NAP1L2 Nucleosome assembly protein 1-like 2 in Homo sapiens

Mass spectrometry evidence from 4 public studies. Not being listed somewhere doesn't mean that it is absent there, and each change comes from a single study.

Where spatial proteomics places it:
mitochondrion (UniProt gives nucleus) | NCI-H1568 cells

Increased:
100 nM carfilzomib (4 h) vs DMSO, in human OPM2 multiple myeloma cells: 1.5x (n=3)
3 nM carfilzomib (16 h) vs DMSO, in human OPM2 multiple myeloma cells: 3.7x (n=3)

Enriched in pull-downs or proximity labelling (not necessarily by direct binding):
Flag-YTHDC1 pull-down vs empty vector pull-down, in anti-FLAG pull-downs from human HEK293T cells: 3.8x (n=3)

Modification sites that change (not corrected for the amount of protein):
T79 phosphorylation (Q9ULW6): 4 days vs 0 min of differentiation, in human pluripotent stem cells differentiating into cerebral organoids: 2.5x lower (n=4)
T79 phosphorylation (Q9ULW6): 8 days vs 0 min of differentiation, in human pluripotent stem cells differentiating into cerebral organoids: 2.8x lower (n=4)